Title: rpsM, Small ribosomal subunit protein uS13 in Akkermansia muciniphila

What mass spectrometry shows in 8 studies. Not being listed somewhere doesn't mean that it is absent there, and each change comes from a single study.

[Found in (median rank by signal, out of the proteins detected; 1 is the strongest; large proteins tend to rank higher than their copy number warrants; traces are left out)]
cultured cells; rank 38 of 1400 (6 studies, 13 to 720)
feces (Mus musculus with Bacteroides caecimuris with Akkermansia muciniphila); rank 920 of 3900 (1 study)

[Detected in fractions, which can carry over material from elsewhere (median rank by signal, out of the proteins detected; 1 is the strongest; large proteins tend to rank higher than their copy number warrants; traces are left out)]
cultured cells, extracellular vesicles; rank 73 of 1400 (2 studies, 55 to 91)
cultured cells, EV-free supernatant; rank 150 of 1000 (1 study)

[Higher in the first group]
feces of gnotobiotic mice colonized with Bacteroides caecimuris | added Akkermansia muciniphila vs Bacteroides caecimuris alone, in control mice | quantified only in wild type, +Akkermansia (n=6)
feces of gnotobiotic mice colonized with Bacteroides caecimuris | added Akkermansia muciniphila vs Bacteroides caecimuris alone, in Hsp60-deleted mice | quantified only in Hsp60 deletion, +Akkermansia (n=6)